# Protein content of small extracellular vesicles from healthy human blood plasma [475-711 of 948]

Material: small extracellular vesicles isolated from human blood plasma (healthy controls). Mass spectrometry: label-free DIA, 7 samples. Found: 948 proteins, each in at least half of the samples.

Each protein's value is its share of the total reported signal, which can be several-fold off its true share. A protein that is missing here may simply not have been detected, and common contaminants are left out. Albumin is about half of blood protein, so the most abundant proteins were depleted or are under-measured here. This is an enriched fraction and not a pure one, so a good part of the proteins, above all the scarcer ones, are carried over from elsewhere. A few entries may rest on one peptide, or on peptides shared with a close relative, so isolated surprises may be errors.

| rank | symbol | protein name | share (ppm) | annotated in |
| --- | --- | --- | --- | --- |
| 475 | GP5 | Platelet glycoprotein V | 100 | membrane |
| 476 | IDH1 | Isocitrate dehydrogenase [NADP] cytoplasmic | 100 | cytoplasm and cytosol |
| 477 | ENPP7/ENPP4 | Ectonucleotide pyrophosphatase/phosphodiesterase family member 7 | 100 | cell membrane |
| 478 | IGHV4-4 | Immunoglobulin heavy variable 4-4 | 100 | secreted and cell membrane |
| 479 | S100A16 | Protein S100-A16 | 100 | nucleus and nucleolus |
| 480 | ENO2 | Gamma-enolase | 100 | cytoplasm and cell membrane |
| 481 | STIP1 | Stress-induced-phosphoprotein 1 | 100 | cytoplasm and nucleus |
| 482 | IQGAP1 | Ras GTPase-activating-like protein IQGAP1 | 100 | cell membrane and nucleus |
| 483 | PSMA2 | Proteasome subunit alpha type-2 | 100 | cytoplasm and nucleus |
| 484 | LCN2 | Neutrophil gelatinase-associated lipocalin | 100 | secreted and cytoplasmic granule lumen |
| 485 | CEACAM8 | Cell adhesion molecule CEACAM8 | 100 | cell membrane and cell surface |
| 486 | A1BG | Alpha-1B-glycoprotein | 100 | secreted |
| 487 | MAP4K4/TNIK | Mitogen-activated protein kinase kinase kinase kinase 4 | 100 | cytoplasm |
| 488 | KEL | Kell blood group glycoprotein | 100 | cell membrane |
| 489 | RAB32 | Ras-related protein Rab-32 | 100 | mitochondrion and cytoplasmic vesicle |
| 490 | CCT8 | T-complex protein 1 subunit theta | 100 | cytoplasm and cytoskeleton |
| 491 | RAB14 | Ras-related protein Rab-14 | 99 | recycling endosome and early endosome membrane |
| 492 | TBXA2R | Thromboxane A2 receptor | 99 | cell membrane |
| 493 | DSP | Desmoplakin | 98 | cell junction and desmosome |
| 494 | F2RL3 | Proteinase-activated receptor 4 | 96 | cell membrane |
| 495 | GSTP1 | Glutathione S-transferase P | 96 | cytoplasm and mitochondrion |
| 496 | MPIG6B | Megakaryocyte and platelet inhibitory receptor G6b | 96 | endoplasmic reticulum and Golgi |
| 497 | IGHV2-5 | Immunoglobulin heavy variable 2-5 | 96 | secreted and cell membrane |
| 498 | RAN | GTP-binding nuclear protein Ran | 96 | nucleus and cytoplasm |
| 499 | ESD | S-formylglutathione hydrolase | 95 | cytoplasm and cytoplasmic vesicle |
| 500 | ARF4 | ADP-ribosylation factor 4 | 95 | Golgi and membrane |
| 501 | HMBS | Porphobilinogen deaminase | 95 | cytoplasm and cytosol |
| 502 | CFB | Complement factor B | 95 | secreted and cell surface |
| 503 | MME | Neprilysin | 94 | cell membrane |
| 504 | LTA4H | Leukotriene A-4 hydrolase | 94 | cytoplasm |
| 505 | CEACAM1 | Cell adhesion molecule CEACAM1 | 93 | cell membrane and lateral cell membrane |
| 506 | PKHD1L1 | Fibrocystin-L | 93 | membrane and cell projection |
| 507 | P2RX1 | P2X purinoceptor 1 | 93 | cell membrane |
| 508 | S100A11 | Protein S100-A11 | 92 | cytoplasm and nucleus |
| 509 | RAB4A | Ras-related protein Rab-4A | 91 | membrane and cytoplasm |
| 510 | H2BC12/H2BC5/H2BC4/… | Histone H2B type 1-K | 91 | nucleus and chromosome |
| 511 | ARHGAP1 | Rho GTPase-activating protein 1 | 91 | cytoplasm |
| 512 | HLA-DRA | HLA class II histocompatibility antigen, DR alpha chain | 91 | cell membrane and endoplasmic reticulum |
| 513 | JUP | Junction plakoglobin | 91 | cell junction and adherens junction |
| 514 | PPP2R1A | Serine/threonine-protein phosphatase 2A 65 kDa regulatory subunit A alpha isoform | 90 | cytoplasm and nucleus |
| 515 | FYB1 | FYN-binding protein 1 | 90 | cytoplasm and nucleus |
| 516 | CIB1 | Calcium and integrin-binding protein 1 | 88 | membrane and cell membrane |
| 517 | ATIC | Bifunctional purine biosynthesis protein ATIC | 87 | cytoplasm and cytosol |
| 518 | CLCN5 | H(+)/Cl(-) exchange transporter 5 | 87 | Golgi and endosome membrane |
| 519 | SPTB | Spectrin beta chain, erythrocytic | 87 | cytoplasm and cytoskeleton |
| 520 | PSMB9 | Proteasome subunit beta type-9 | 87 | cytoplasm and nucleus |
| 521 | ARPC1B | Actin-related protein 2/3 complex subunit 1B | 86 | cytoplasm and cytoskeleton |
| 522 | CD37 | Leukocyte antigen CD37 | 86 | cell membrane |
| 523 | LGALS7 | Galectin-7 | 85 | cytoplasm and nucleus |
| 524 | PSMB1 | Proteasome subunit beta type-1 | 84 | cytoplasm and nucleus |
| 525 | GLIPR2 | Golgi-associated plant pathogenesis-related protein 1 | 84 | Golgi |
| 526 | HPSE | Heparanase | 84 | lysosome and secreted |
| 527 | DPYSL2 | Dihydropyrimidinase-related protein 2 | 83 | cytoplasm and cytosol |
| 528 | CTSD | Cathepsin D | 82 | lysosome and melanosome |
| 529 | JAM3 | Junctional adhesion molecule C | 82 | cell membrane and cell junction |
| 530 | GLO1 | Lactoylglutathione lyase | 81 |  |
| 531 | CD47 | Leukocyte surface antigen CD47 | 81 | cell membrane |
| 532 | STXBP3 | Syntaxin-binding protein 3 | 81 | cytoplasm and cytosol |
| 533 | HSPA5 | Endoplasmic reticulum chaperone BiP | 80 | endoplasmic reticulum and melanosome |
| 534 | CD151 | CD151 antigen | 80 | cell membrane |
| 535 | PSMA4 | Proteasome subunit alpha type-4 | 80 | cytoplasm and nucleus |
| 536 | DHRS7 | Dehydrogenase/reductase SDR family member 7 | 80 | endoplasmic reticulum |
| 537 | SYNPO2 | Synaptopodin-2 | 80 | nucleus and cytoplasm |
| 538 | VNN1 | Pantetheinase | 79 | cell membrane |
| 539 | KLKB1 | Plasma kallikrein | 79 | secreted |
| 540 | CPNE3 | Copine-3 | 78 | nucleus and cytoplasm |
| 541 | F11 | Coagulation factor XI | 78 | secreted |
| 542 | ATP6V1A | V-type proton ATPase catalytic subunit A | 78 | cytoplasm and cytosol |
| 543 | CCT6A | T-complex protein 1 subunit zeta | 78 | cytoplasm |
| 544 | EPB42 | Protein 4.2 | 78 | cell membrane and cytoplasm |
| 545 | ACTR1A | Alpha-centractin | 78 | cytoplasm and cytoskeleton |
| 546 | MYCT1 | Myc target protein 1 | 78 | nucleus |
| 547 | ATP1A1 | Sodium/potassium-transporting ATPase subunit alpha-1 | 78 | cell membrane and basolateral cell membrane |
| 548 | SEPTIN2 | Septin-2 | 77 | cytoplasm and cytoskeleton |
| 549 | ATP2B1 | Plasma membrane calcium-transporting ATPase 1 | 77 | cell membrane and basolateral cell membrane |
| 550 | FDPS | Farnesyl pyrophosphate synthase | 77 | cytoplasm |
| 551 | MPO | Myeloperoxidase | 76 | lysosome |
| 552 | DDAH2 | Putative hydrolase DDAH2 | 76 | cytoplasm and mitochondrion |
| 553 | NAPRT | Nicotinate phosphoribosyltransferase | 76 | cytoplasm and cytosol |
| 554 | SLC3A2 | Amino acid transporter heavy chain SLC3A2 | 76 | apical cell membrane and cell membrane |
| 555 | PRKAR2A/PRKAR2B | cAMP-dependent protein kinase type II-alpha regulatory subunit | 76 | cytoplasm and cell membrane |
| 556 | PCYOX1 | Prenylcysteine oxidase 1 | 75 | lysosome |
| 557 | ADD1 | Alpha-adducin | 75 | cytoplasm and cytoskeleton |
| 558 | TRIM58 | E3 ubiquitin-protein ligase TRIM58 | 75 |  |
| 559 | ASAH1 | Acid ceramidase | 75 | lysosome and secreted |
| 560 | IGLV1-51 | Immunoglobulin lambda variable 1-51 | 75 | secreted and cell membrane |
| 561 | ATP5F1B | ATP synthase F(1) complex subunit beta, mitochondrial | 74 | mitochondrion |
| 562 | ARHGAP18 | Rho GTPase-activating protein 18 | 74 | cytoplasm |
| 563 | CYRIB | CYFIP-related Rac1 interactor B | 74 | membrane and mitochondrion |
| 564 | ATP6AP1 | V-type proton ATPase subunit S1 | 73 | endoplasmic reticulum and cytoplasmic vesicle |
| 565 | SERPINA5 | Plasma serine protease inhibitor | 73 | secreted and extracellular space |
| 566 | IGHG3 | Immunoglobulin heavy constant gamma 3 | 73 | secreted and cell membrane |
| 567 | PLEKHO2 | Pleckstrin homology domain-containing family O member 2 | 73 |  |
| 568 | ATP7A | Copper-transporting ATPase 1 | 72 | Golgi and cell membrane |
| 569 | LYZ | Lysozyme C | 72 | secreted |
| 570 | CLEC1B | C-type lectin domain family 1 member B | 71 | membrane |
| 571 | ACTA2/ACTG2 | Actin, aortic smooth muscle | 71 | cytoplasm and cytoskeleton |
| 572 | IGLV3-1 | Immunoglobulin lambda variable 3-1 | 71 | secreted and cell membrane |
| 573 | GRHPR | Glyoxylate reductase/hydroxypyruvate reductase | 71 |  |
| 574 | IGKV1D-8 | Immunoglobulin kappa variable 1D-8 | 71 | secreted and cell membrane |
| 575 | ATP11B | Phospholipid-transporting ATPase IF | 70 | recycling endosome membrane and early endosome |
| 576 | F2 | Prothrombin | 70 | secreted and extracellular space |
| 577 | TXN | Thioredoxin | 70 | nucleus and cytoplasm |
| 578 | STEAP3 | Metalloreductase STEAP3 | 70 | endosome membrane |
| 579 | GNB2/GNB4 | Guanine nucleotide-binding protein G(I)/G(S)/G(T) subunit beta-2 | 70 | cytoplasm and perinuclear region |
| 580 | ARPC5 | Actin-related protein 2/3 complex subunit 5 | 70 | cytoplasm and cytoskeleton |
| 581 | LAP3 | Cytosol aminopeptidase | 70 | cytoplasm |
| 582 | GNA13 | Guanine nucleotide-binding protein subunit alpha-13 | 69 | cell membrane and melanosome |
| 583 | ALAD | Delta-aminolevulinic acid dehydratase | 69 | cytoplasm and cytosol |
| 584 | ATP6V1H | V-type proton ATPase subunit H | 68 | cytoplasmic vesicle and clathrin-coated vesicle membrane |
| 585 | DNM2 | Dynamin-2 | 68 | cytoplasm and cytoskeleton |
| 586 | ANK1 | Ankyrin-1 | 67 | cytoplasm and cytoskeleton |
| 587 | ALPL | Alkaline phosphatase, tissue-nonspecific isozyme | 67 | cell membrane and extracellular vesicle membrane |
| 588 | GABARAPL2 | Gamma-aminobutyric acid receptor-associated protein-like 2 | 66 | cytoplasmic vesicle and autophagosome |
| 589 | IGLV3-9 | Immunoglobulin lambda variable 3-9 | 66 | secreted and cell membrane |
| 590 | EMILIN1 | EMILIN-1 | 66 | secreted and extracellular space |
| 591 | NAPA | Alpha-soluble NSF attachment protein | 66 | cell membrane |
| 592 | ITIH3 | Inter-alpha-trypsin inhibitor heavy chain H3 | 65 | secreted |
| 593 | OLA1 | Obg-like ATPase 1 | 65 | cytoplasm and nucleus |
| 594 | SERPINE2 | Glia-derived nexin | 64 | secreted and extracellular space |
| 595 | PANX1 | Pannexin-1 | 64 | cell membrane and endoplasmic reticulum |
| 596 | ORM1 | Alpha-1-acid glycoprotein 1 | 64 | secreted |
| 597 | UBASH3B | Ubiquitin-associated and SH3 domain-containing protein B | 64 | cytoplasm and nucleus |
| 598 | EHD1 | EH domain-containing protein 1 | 64 | recycling endosome membrane and early endosome membrane |
| 599 | SERPINA10 | Protein Z-dependent protease inhibitor | 63 | secreted |
| 600 | TGFBI | Transforming growth factor-beta-induced protein ig-h3 | 63 | secreted and extracellular space |
| 601 | PTPRA | Receptor-type tyrosine-protein phosphatase alpha | 63 | cell membrane and cell junction |
| 602 | FYN | Tyrosine-protein kinase Fyn | 62 | cytoplasm and nucleus |
| 603 | ARHGDIA | Rho GDP-dissociation inhibitor 1 | 62 | cytoplasm |
| 604 | HARS1/HARS2 | Histidine--tRNA ligase, cytoplasmic | 61 | cytoplasm |
| 605 | ITGB2 | Integrin beta-2 | 61 | cell membrane and membrane raft |
| 606 | DERA | Deoxyribose-phosphate aldolase | 61 | cytoplasm and cytoplasmic granule |
| 607 | IGLV1-40 | Immunoglobulin lambda variable 1-40 | 60 | secreted and cell membrane |
| 608 | LCP2 | Lymphocyte cytosolic protein 2 | 60 | cytoplasm |
| 609 | ATP2B4 | Plasma membrane calcium-transporting ATPase 4 | 60 | cell membrane and cell projection |
| 610 | CCDC180 | Coiled-coil domain-containing protein 180 | 60 |  |
| 611 | CYB5R3 | NADH-cytochrome b5 reductase 3 | 60 | endoplasmic reticulum and mitochondrion |
| 612 | NPEPPS | Puromycin-sensitive aminopeptidase | 60 | cytoplasm and cytosol |
| 613 | SLC7A1 | High affinity cationic amino acid transporter 1 | 59 | cell membrane |
| 614 | IGLV9-49 | Immunoglobulin lambda variable 9-49 | 58 | secreted and cell membrane |
| 615 | WBP2 | WW domain-binding protein 2 | 58 | cytoplasm and nucleus |
| 616 | SPARC | SPARC | 58 | secreted and extracellular space |
| 617 | CSK | Tyrosine-protein kinase CSK | 57 | cytoplasm and cell membrane |
| 618 | RAB6A | Ras-related protein Rab-6A | 57 | Golgi and cytoplasmic vesicle |
| 619 | SLC29A1 | Equilibrative nucleoside transporter 1 | 57 | basolateral cell membrane and apical cell membrane |
| 620 | MYLK | Myosin light chain kinase, smooth muscle | 57 | cytoplasm and cell projection |
| 621 | ABCC4 | ATP-binding cassette sub-family C member 4 | 57 | basolateral cell membrane and apical cell membrane |
| 622 | TM9SF2 | Transmembrane 9 superfamily member 2 | 56 | endosome membrane and Golgi |
| 623 | PAICS | Bifunctional phosphoribosylaminoimidazole carboxylase/phosphoribosylaminoimidazole succinocarboxamide synthetase | 55 |  |
| 624 | SERPINA4 | Kallistatin | 55 | secreted |
| 625 | PARK7 | Parkinson disease protein 7 | 55 | cell membrane and cytoplasm |
| 626 | USP8 | Ubiquitin carboxyl-terminal hydrolase 8 | 55 | cytoplasm and nucleus |
| 627 | AP2S1 | AP-2 complex subunit sigma | 55 | cell membrane and membrane |
| 628 | HNRNPA2B1 | Heterogeneous nuclear ribonucleoproteins A2/B1 | 54 | nucleus and nucleoplasm |
| 629 | VDAC3 | Non-selective voltage-gated ion channel VDAC3 | 54 | mitochondrion and membrane |
| 630 | DPP4 | Dipeptidyl peptidase 4 | 54 | secreted and cell membrane |
| 631 | CCT7 | T-complex protein 1 subunit eta | 54 | cytoplasm |
| 632 | CLTC | Clathrin heavy chain 1 | 54 | cytoplasmic vesicle membrane and membrane |
| 633 | HPCAL1 | Hippocalcin-like protein 1 | 54 | membrane |
| 634 | TMEM14C | Transmembrane protein 14C | 53 | mitochondrion |
| 635 | PSME2 | Proteasome activator complex subunit 2 | 53 |  |
| 636 | RRAS | Ras-related protein R-Ras | 53 | cell membrane |
| 637 | ITGAL | Integrin alpha-L | 53 | cell membrane |
| 638 | DDB1 | DNA damage-binding protein 1 | 53 | cytoplasm and nucleus |
| 639 | PFKL | ATP-dependent 6-phosphofructokinase, liver type | 53 | cytoplasm |
| 640 | RHOF | Rho-related GTP-binding protein RhoF | 52 | cell membrane and cytoplasm |
| 641 | SEMA7A | Semaphorin-7A | 52 | cell membrane |
| 642 | RPN2 | Dolichyl-diphosphooligosaccharide--protein glycosyltransferase subunit 2 | 52 | endoplasmic reticulum |
| 643 | RAB35 | Ras-related protein Rab-35 | 51 | cell membrane and membrane |
| 644 | PRKCA | Protein kinase C alpha type | 51 | cytoplasm and cell membrane |
| 645 | IDH2 | Isocitrate dehydrogenase [NADP], mitochondrial | 51 | mitochondrion |
| 646 | SLC9A1/SLC9A2 | Sodium/hydrogen exchanger 1 | 51 | cell membrane and basolateral cell membrane |
| 647 | HSP90B1 | Endoplasmin | 50 | endoplasmic reticulum and sarcoplasmic reticulum lumen |
| 648 | HSP90AB4P | Putative heat shock protein HSP 90-beta 4 | 50 | cytoplasm |
| 649 | PARVG | Gamma-parvin | 50 | cell junction and focal adhesion |
| 650 | CYRIA | CYFIP-related Rac1 interactor A | 50 | membrane |
| 651 | EEF1G | Elongation factor 1-gamma | 49 |  |
| 652 | IGHV1-2 | Immunoglobulin heavy variable 1-2 | 49 | secreted and cell membrane |
| 653 | TUBB4A | Tubulin beta-4A chain | 49 | cytoplasm and cytoskeleton |
| 654 | PGM1 | Phosphoglucomutase-1 | 48 | cytoplasm |
| 655 | ISOC1 | Isochorismatase domain-containing protein 1 | 48 |  |
| 656 | RAB5A | Ras-related protein Rab-5A | 48 | cell membrane and early endosome membrane |
| 657 | RAB8B | Ras-related protein Rab-8B | 48 | cell membrane and cytoplasmic vesicle |
| 658 | ESYT1 | Extended synaptotagmin-1 | 48 | endoplasmic reticulum and cell membrane |
| 659 | RAB37 | Ras-related protein Rab-37 | 48 | cytoplasmic vesicle and cell projection |
| 660 | VAT1 | Synaptic vesicle membrane protein VAT-1 homolog | 47 | cytoplasm and mitochondrion |
| 661 | CMTM5 | CKLF-like MARVEL transmembrane domain-containing protein 5 | 47 | membrane |
| 662 | APOA5 | Apolipoprotein A-V | 47 | secreted and early endosome |
| 663 | PSME1 | Proteasome activator complex subunit 1 | 47 |  |
| 664 | AP1M1 | AP-1 complex subunit mu-1 | 47 | Golgi and cytoplasmic vesicle |
| 665 | MAPRE2 | Microtubule-associated protein RP/EB family member 2 | 47 | cytoplasm and cytoskeleton |
| 666 | GANAB | Neutral alpha-glucosidase AB | 47 | endoplasmic reticulum and Golgi |
| 667 | RAP1GAP2 | Rap1 GTPase-activating protein 2 | 46 | cytoplasm and perinuclear region |
| 668 | KIF2A | Kinesin-like protein KIF2A | 46 | cytoplasm and cytoskeleton |
| 669 | IGHV1-3 | Immunoglobulin heavy variable 1-3 | 46 | secreted and cell membrane |
| 670 | EEF1A1/EEF1A1P5 | Elongation factor 1-alpha 1 | 46 | cytoplasm and nucleus |
| 671 | LPA | Apolipoprotein(a) | 46 |  |
| 672 | ISYNA1 | Inositol-3-phosphate synthase 1 | 46 | cytoplasm |
| 673 | VAMP7 | Vesicle-associated membrane protein 7 | 46 | cytoplasmic vesicle and secretory vesicle membrane |
| 674 | BEND5 | BEN domain-containing protein 5 | 46 |  |
| 675 | TPCN1 | Two pore channel protein 1 | 46 | lysosome and endosome membrane |
| 676 | STK24 | Serine/threonine-protein kinase 24 | 45 | cytoplasm and nucleus |
| 677 | COPA | Coatomer subunit alpha | 45 | cytoplasm and Golgi |
| 678 | NAP1L4 | Nucleosome assembly protein 1-like 4 | 45 | nucleus and cytoplasm |
| 679 | RHAG | Ammonium transporter Rh type A | 45 | membrane |
| 680 | SAA1/SAA2 | Serum amyloid A-1 protein | 45 | secreted |
| 681 | COL1A1 | Collagen alpha-1(I) chain | 45 | secreted and extracellular space |
| 682 | ENSEMBL:ENSBTAP00000007350 |  | 45 |  |
| 683 | CORO1B | Coronin-1B | 45 | cytoplasm and cytoskeleton |
| 684 | CRKL | Crk-like protein | 44 |  |
| 685 | IGFALS | Insulin-like growth factor-binding protein complex acid labile subunit | 44 | secreted and extracellular space |
| 686 | SH3BGRL | Adapter SH3BGRL | 44 | cytoplasm and cytosol |
| 687 | MYL12B/MYL12A | Myosin regulatory light chain 12B | 44 |  |
| 688 | UNC45A | Protein unc-45 homolog A | 44 | cytoplasm and perinuclear region |
| 689 | DOCK11 | Dedicator of cytokinesis protein 11 | 43 |  |
| 690 | RHOG | Rho-related GTP-binding protein RhoG | 43 | cell membrane |
| 691 | HP | Haptoglobin | 43 | secreted |
| 692 | HSP90AA1 | Heat shock protein HSP 90-alpha | 43 | nucleus and cytoplasm |
| 693 | IGHV6-1 | Immunoglobulin heavy variable 6-1 | 43 | secreted and cell membrane |
| 694 | CASS4 | Cas scaffolding protein family member 4 | 43 | cytoplasm and cytoskeleton |
| 695 | CDA | Cytidine deaminase | 43 |  |
| 696 | CNNM3 | Metal transporter CNNM3 | 43 | cell membrane |
| 697 | PF4/PF4V1 | Platelet factor 4 | 42 | secreted |
| 698 | CCT5 | T-complex protein 1 subunit epsilon | 42 | cytoplasm and cytoskeleton |
| 699 | PSMB10 | Proteasome subunit beta type-10 | 42 | cytoplasm and nucleus |
| 700 | PSMA1 | Proteasome subunit alpha type-1 | 42 | cytoplasm and nucleus |
| 701 | CAPZB | F-actin-capping protein subunit beta | 42 | cytoplasm and cytoskeleton |
| 702 | RPN1 | Dolichyl-diphosphooligosaccharide--protein glycosyltransferase subunit 1 | 41 | endoplasmic reticulum and melanosome |
| 703 | NCKAP1L | Nck-associated protein 1-like | 41 | cell membrane and cytoplasm |
| 704 | LTBP1 | Latent-transforming growth factor beta-binding protein 1 | 41 | secreted and extracellular space |
| 705 | UBA7 | Ubiquitin-like modifier-activating enzyme 7 | 41 | cytoplasm and nucleus |
| 706 | MAPK14 | Mitogen-activated protein kinase 14 | 41 | cytoplasm and nucleus |
| 707 | HLA-DRB1 | HLA class II histocompatibility antigen, DRB1 beta chain | 41 | cell membrane and endoplasmic reticulum |
| 708 | VPS35 | Vacuolar protein sorting-associated protein 35 | 40 | cytoplasm and membrane |
| 709 | SPTA1 | Spectrin alpha chain, erythrocytic 1 | 40 | cytoplasm and cytoskeleton |
| 710 | RAB2A/RAB2B | Ras-related protein Rab-2A | 40 | endoplasmic reticulum and melanosome |
| 711 | RPS3 | Small ribosomal subunit protein uS3 | 40 | cytoplasm and nucleus |